# SPAC13G6.09 (Uncharacterized protein C13G6.09) in Schizosaccharomyces pombe

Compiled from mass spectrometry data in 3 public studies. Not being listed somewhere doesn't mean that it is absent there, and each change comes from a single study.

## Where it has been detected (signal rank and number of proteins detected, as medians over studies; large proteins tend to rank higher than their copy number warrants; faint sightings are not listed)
- cultured cells; rank 1400 of 3000 (2 studies)

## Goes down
- phosphate-free medium for 12 h vs before starvation [Schizosaccharomyces pombe whole-cell lysates]: 1.5-fold
- phosphate-free medium for 24 h vs before starvation [Schizosaccharomyces pombe whole-cell lysates]: 1.8-fold